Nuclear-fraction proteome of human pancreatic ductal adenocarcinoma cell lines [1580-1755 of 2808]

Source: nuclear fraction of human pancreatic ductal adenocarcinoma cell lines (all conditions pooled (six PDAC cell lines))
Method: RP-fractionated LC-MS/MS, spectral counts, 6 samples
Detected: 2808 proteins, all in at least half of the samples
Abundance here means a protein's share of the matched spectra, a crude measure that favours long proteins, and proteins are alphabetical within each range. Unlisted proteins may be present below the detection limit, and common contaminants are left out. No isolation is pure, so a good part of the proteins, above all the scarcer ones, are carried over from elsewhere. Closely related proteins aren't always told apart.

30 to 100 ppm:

| gene name | name | known location |
| --- | --- | --- |
| ABCC1 | Multidrug resistance-associated protein 1 | cell membrane and basolateral cell membrane |
| ABCD1 | ATP-binding cassette sub-family D member 1 | peroxisome and mitochondrion |
| ABHD11 | sn-1-specific diacylglycerol lipase ABHD11 | mitochondrion |
| ACAA1 | 3-ketoacyl-CoA thiolase, peroxisomal | peroxisome |
| ACAA2 | 3-ketoacyl-CoA thiolase, mitochondrial | mitochondrion |
| ACAT2 | Acetyl-CoA acetyltransferase, cytosolic | cytoplasm and cytosol |
| ADAM10 | Disintegrin and metalloproteinase domain-containing protein 10 | cell membrane and Golgi |
| ALYREF | THO complex subunit 4 | nucleus and cytoplasm |
| ARF5 | ADP-ribosylation factor 5 | Golgi and cytoplasm |
| ARMCX3 | Armadillo repeat-containing X-linked protein 3 | mitochondrion and cytoplasm |
| ARPC5 | Actin-related protein 2/3 complex subunit 5 | cytoplasm and cytoskeleton |
| ASL | Argininosuccinate lyase |  |
| ATM | Serine-protein kinase ATM | nucleus and cytoplasmic vesicle |
| ATP5MJ | ATP synthase F(0) complex subunit j, mitochondrial | mitochondrion |
| BAIAP2L1 | BAR/IMD domain-containing adapter protein 2-like 1 | cytoplasm and cytoskeleton |
| BRD4 | Bromodomain-containing protein 4 | nucleus and chromosome |
| BTF3 | Transcription factor BTF3 | cytoplasm and nucleus |
| CAPZA1 | F-actin-capping protein subunit alpha-1 | cytoplasm and cytoskeleton |
| CCDC124 | Coiled-coil domain-containing protein 124 | cytoplasm and cytoskeleton |
| CKB | Creatine kinase B-type | cytoplasm and cytosol |
| CLIC4 | Chloride intracellular channel protein 4 | cytoplasm and cytoskeleton |
| CLPP | ATP-dependent Clp protease proteolytic subunit, mitochondrial | mitochondrion |
| CMPK1 | UMP-CMP kinase | nucleus and cytoplasm |
| CNN2 | Calponin-2 |  |
| CNNM4 | Metal transporter CNNM4 | cell membrane |
| COMTD1 | Catechol O-methyltransferase domain-containing protein 1 | membrane |
| CORO7 | Coronin-7 | Golgi and cytoplasmic vesicle |
| CWC22 | Pre-mRNA-splicing factor CWC22 homolog | nucleus |
| CYCS | Cytochrome c | mitochondrion |
| DARS2 | Aspartate--tRNA ligase, mitochondrial | mitochondrion |
| DMAC2 | Distal membrane-arm assembly complex protein 2 | mitochondrion |
| DNAJC13 | DnaJ homolog subfamily C member 13 | early endosome and early endosome membrane |
| DNAJC17 | DnaJ homolog subfamily C member 17 | cytoplasm and nucleus |
| DNAJC3 | DnaJ homolog subfamily C member 3 | endoplasmic reticulum |
| DOCK5 | Dedicator of cytokinesis protein 5 | cytoplasm and cell membrane |
| DPM1 | Dolichol-phosphate mannosyltransferase subunit 1 | endoplasmic reticulum |
| DYNC1LI2 | Cytoplasmic dynein 1 light intermediate chain 2 | cytoplasm and cytoskeleton |
| EBP | 3-beta-hydroxysteroid-Delta(8),Delta(7)-isomerase | endoplasmic reticulum and nucleus |
| ELOVL5 | Very long chain fatty acid elongase 5 | endoplasmic reticulum and cell projection |
| EPB41L1 | Band 4.1-like protein 1 | cytoplasm and cytoskeleton |
| EWSR1 | RNA-binding protein EWS | nucleus and cytoplasm |
| EXOSC1 | Exosome complex component CSL4 | nucleus and nucleolus |
| FH | Fumarate hydratase, mitochondrial | mitochondrion and cytoplasm |
| FIP1L1 | Pre-mRNA 3'-end-processing factor FIP1 | nucleus |
| GGH | Gamma-glutamyl hydrolase | secreted and extracellular space |
| GHDC | GH3 domain-containing protein | endoplasmic reticulum and nucleus |
| GIPC1 | PDZ domain-containing protein GIPC1 | cytoplasm and membrane |
| GLG1 | Golgi apparatus protein 1 | Golgi and cytoplasm |
| GNAI1 | Guanine nucleotide-binding protein G(i) subunit alpha-1 | nucleus and cytoplasm |
| GNPAT | Dihydroxyacetone phosphate acyltransferase | peroxisome |
| GOLM1 | Golgi membrane protein 1 | Golgi |
| GOLPH3 | Golgi phosphoprotein 3 | Golgi and mitochondrion |
| GPKOW | G-patch domain and KOW motifs-containing protein | nucleus |
| GRPEL1 | GrpE protein homolog 1, mitochondrial | mitochondrion |
| GSTO1 | Glutathione S-transferase omega-1 | cytoplasm and cytosol |
| GTF2E2 | Transcription initiation factor IIE subunit beta | nucleus |
| GTF3C4 | General transcription factor 3C polypeptide 4 | nucleus |
| GTPBP4 | GTP-binding protein 4 | nucleus and nucleolus |
| HEXB | Beta-hexosaminidase subunit beta | lysosome and cytoplasmic vesicle |
| HINT2 | Adenosine 5'-monophosphoramidase HINT2 | mitochondrion |
| HMGB2 | High mobility group protein B2 | nucleus and chromosome |
| ICAM1 | Intercellular adhesion molecule 1 | membrane |
| IK | Protein Red | nucleus and nucleoplasm |
| INTS5 | Integrator complex subunit 5 | nucleus and cytoplasm |
| ITGA5 | Integrin alpha-5 | cell membrane and cell junction |
| ITGB6 | Integrin beta-6 | cell membrane and cell junction |
| IWS1 | Protein IWS1 homolog | nucleus |
| KIF11 | Kinesin-like protein KIF11 | cytoplasm and cytoskeleton |
| KRAS | GTPase KRas | cell membrane and endomembrane system |
| LAMTOR1 | Ragulator complex protein LAMTOR1 | lysosome and late endosome membrane |
| LCLAT1 | Lysocardiolipin acyltransferase 1 | endoplasmic reticulum |
| LIG3 | DNA ligase 3 | mitochondrion and nucleus |
| LIMA1 | LIM domain and actin-binding protein 1 | cytoplasm and cell junction |
| LSM6 | U6 snRNA-associated Sm-like protein LSm6 | cytoplasm and nucleus |
| MAGOHB | Protein mago nashi homolog 2 | nucleus |
| MAPK1 | Mitogen-activated protein kinase 1 | cytoplasm and cytoskeleton |
| MCM7 | DNA replication licensing factor MCM7 | nucleus and chromosome |
| ME1 | NADP-dependent malic enzyme | cytoplasm |
| ME2 | NAD-dependent malic enzyme, mitochondrial | mitochondrion |
| MEAF6 | Chromatin modification-related protein MEAF6 | nucleus and nucleolus |
| MGMT | Methylated-DNA--protein-cysteine methyltransferase | nucleus |
| MRPL24 | Large ribosomal subunit protein uL24m | mitochondrion |
| MRRF | Ribosome-recycling factor, mitochondrial | mitochondrion |
| MRS2 | Magnesium transporter MRS2 homolog, mitochondrial | mitochondrion |
| MRTO4 | mRNA turnover protein 4 homolog | nucleus and nucleolus |
| MT-ATP8 | ATP synthase F(0) complex subunit 8 | mitochondrion |
| MTHFD2 | Bifunctional methylenetetrahydrofolate dehydrogenase/cyclohydrolase, mitochondrial | mitochondrion |
| MTOR | Serine/threonine-protein kinase mTOR | lysosome and endoplasmic reticulum |
| MTPAP | Poly(A) RNA polymerase, mitochondrial | cytoplasm and mitochondrion |
| MYEF2 | Myelin expression factor 2 | nucleus |
| NARS1 | Asparagine--tRNA ligase, cytoplasmic | cytoplasm |
| NDUFB11 | NADH dehydrogenase [ubiquinone] 1 beta subcomplex subunit 11, mitochondrial | mitochondrion |
| NOL11 | Nucleolar protein 11 | nucleus and nucleolus |
| NOM1 | Nucleolar MIF4G domain-containing protein 1 | nucleus and nucleolus |
| NRM | Nurim | nucleus |
| NSMCE3 | Non-structural maintenance of chromosomes element 3 homolog | cytoplasm and nucleus |
| NUCB2 | Nucleobindin-2 | Golgi and membrane |
| NUP43 | Nucleoporin Nup43 | chromosome and centromere |
| NUP88 | Nuclear pore complex protein Nup88 | nucleus and nuclear pore complex |
| NUTF2 | Nuclear transport factor 2 | cytoplasm and cytosol |
| OAT | Ornithine aminotransferase, mitochondrial | mitochondrion |
| OTUB1 | Ubiquitin thioesterase OTUB1 | cytoplasm |
| PACSIN2 | Protein kinase C and casein kinase substrate in neurons protein 2 | cytoplasm and cytoskeleton |
| PARN | Poly(A)-specific ribonuclease PARN | nucleus and cytoplasm |
| PCK2 | Phosphoenolpyruvate carboxykinase [GTP], mitochondrial | mitochondrion |
| PCYT1A | Choline-phosphate cytidylyltransferase A | cytoplasm and cytosol |
| PEA15 | Astrocytic phosphoprotein PEA-15 | cytoplasm |
| PEX11B | Peroxisomal membrane protein 11B | peroxisome |
| PEX13 | Peroxisomal membrane protein PEX13 | peroxisome |
| PHC2 | Polyhomeotic-like protein 2 | nucleus |
| PIGT | GPI-anchor transamidase component PIGT | endoplasmic reticulum |
| PLEK2 | Pleckstrin-2 | cell projection and lamellipodium membrane |
| POLR2B | DNA-directed RNA polymerase II subunit RPB2 | nucleus |
| POLR2H | DNA-directed RNA polymerases I, II, and III subunit RPABC3 | nucleus and nucleolus |
| PPIE | Peptidyl-prolyl cis-trans isomerase E | nucleus |
| PSMB7 | Proteasome subunit beta type-7 | cytoplasm and nucleus |
| PSMD5 | 26S proteasome non-ATPase regulatory subunit 5 |  |
| PTGES2 | Prostaglandin E synthase 2 | Golgi and cytoplasm |
| PTPMT1 | Phosphatidylglycerophosphatase and protein-tyrosine phosphatase 1 | mitochondrion |
| PTRH1 | Peptidyl-tRNA hydrolase |  |
| QPCTL | Glutaminyl-peptide cyclotransferase-like protein | Golgi |
| RAB21 | Ras-related protein Rab-21 | endoplasmic reticulum and Golgi |
| RAB27A | Ras-related protein Rab-27A | membrane and melanosome |
| RAB43 | Ras-related protein Rab-43 | cytoplasmic vesicle and phagosome |
| RAB4B | Ras-related protein Rab-4B | cell membrane and early endosome membrane |
| RAB8B | Ras-related protein Rab-8B | cell membrane and cytoplasmic vesicle |
| RANBP2 | E3 SUMO-protein ligase RanBP2 | nucleus and nuclear pore complex |
| RAP1BL | Ras-related protein Rap-1b-like protein | cell membrane and cytoplasm |
| RASA1 | Ras GTPase-activating protein 1 | cytoplasm |
| RBM14 | RNA-binding protein 14 | nucleus and nucleolus |
| RER1 | Protein RER1 | Golgi |
| REXO4 | RNA exonuclease 4 | nucleus and nucleolus |
| RNF213 | E3 ubiquitin-protein ligase RNF213 | cytoplasm and cytosol |
| RPL38 | Large ribosomal subunit protein eL38 | cytoplasm |
| RPRD2 | Regulation of nuclear pre-mRNA domain-containing protein 2 |  |
| RUSF1 | RUS family member 1 | membrane |
| S100P | Protein S100-P | nucleus and cytoplasm |
| SCOC | Short coiled-coil protein | Golgi and cytoplasm |
| SDHC | Succinate dehydrogenase cytochrome b560 subunit, mitochondrial | mitochondrion |
| SLC16A3 | Monocarboxylate transporter 4 | cell membrane and basolateral cell membrane |
| SLC1A5 | Neutral amino acid transporter B(0) | cell membrane and melanosome |
| SLC33A1 | Acetyl-coenzyme A transporter 1 | endoplasmic reticulum |
| SLC7A5 | Large neutral amino acids transporter small subunit 1 | apical cell membrane and cell membrane |
| SMARCD2 | SWI/SNF-related matrix-associated actin-dependent regulator of chromatin subfamily D member 2 | nucleus |
| SMARCE1 | SWI/SNF-related matrix-associated actin-dependent regulator of chromatin subfamily E member 1 | nucleus |
| SNRNP40 | U5 small nuclear ribonucleoprotein 40 kDa protein | nucleus |
| SQSTM1 | Sequestosome-1 | cytoplasmic vesicle and autophagosome |
| SRI | Sorcin | cytoplasm and sarcoplasmic reticulum membrane |
| STEAP3 | Metalloreductase STEAP3 | endosome membrane |
| SUGP1 | SURP and G-patch domain-containing protein 1 | nucleus |
| TERF2IP | Telomeric repeat-binding factor 2-interacting protein 1 | nucleus and cytoplasm |
| THUMPD1 | THUMP domain-containing protein 1 |  |
| TMED1 | Transmembrane emp24 domain-containing protein 1 | cell membrane and endoplasmic reticulum |
| TMEM109 | Voltage-gated monoatomic cation channel TMEM109 | nucleus and endoplasmic reticulum |
| TMX3 | Protein disulfide-isomerase TMX3 | endoplasmic reticulum |
| TMX4 | Thioredoxin-related transmembrane protein 4 | nucleus and endoplasmic reticulum |
| TNPO2 | Transportin-2 | cytoplasm and nucleus |
| TPP1 | Tripeptidyl-peptidase 1 | lysosome and melanosome |
| TRMT10C | tRNA methyltransferase 10 homolog C | mitochondrion |
| TRMT112 | Multifunctional methyltransferase subunit TRM112-like protein | nucleus and nucleoplasm |
| TRMT1L | tRNA (guanine(27)-N(2))-dimethyltransferase | nucleus and nucleolus |
| TST | Thiosulfate sulfurtransferase | mitochondrion |
| TWF1 | Twinfilin-1 | cytoplasm and cytoskeleton |
| TXNDC5 | Thioredoxin domain-containing protein 5 | endoplasmic reticulum |
| UBAC2 | Ubiquitin-associated domain-containing protein 2 | endoplasmic reticulum |
| UBE2N | Ubiquitin-conjugating enzyme E2 N | nucleus and cytoplasm |
| UBXN4 | UBX domain-containing protein 4 | endoplasmic reticulum and nucleus |
| UGT1A9 | UDP-glucuronosyltransferase 1A9 | endoplasmic reticulum |
| UQCR10 | Cytochrome b-c1 complex subunit 9 | mitochondrion |
| UTRN | Utrophin | postsynaptic cell membrane and cytoplasm |
| VMP1 | Vacuole membrane protein 1 | endoplasmic reticulum and cell membrane |
| WAPL | Wings apart-like protein homolog | nucleus and chromosome |
| WASHC4 | WASH complex subunit 4 | early endosome |
| WDR12 | Ribosome biogenesis protein WDR12 | nucleus and nucleolus |
| WFS1 | Wolframin | endoplasmic reticulum and cytoplasmic vesicle |
| XAB2 | Pre-mRNA-splicing factor SYF1 | nucleus |